**casein kinase I, isoform 2 (Tb927.5.800), Trypanosoma brucei [Tb927.5.800:mRNA-p1]**

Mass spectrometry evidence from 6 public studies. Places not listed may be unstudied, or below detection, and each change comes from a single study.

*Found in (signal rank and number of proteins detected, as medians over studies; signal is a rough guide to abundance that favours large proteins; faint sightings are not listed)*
bloodstream form; no. 290 of 3900 (1 study)
cultured cells; no. 420 of 3700 (4 studies, 220 to 560)

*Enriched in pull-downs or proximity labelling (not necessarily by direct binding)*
eYFP-MVP1 pull-down vs untagged parental control, Triton X-100 low salt, in anti-GFP pull-downs from procyclic-form Trypanosoma brucei brucei cells: 2.2× (n=3)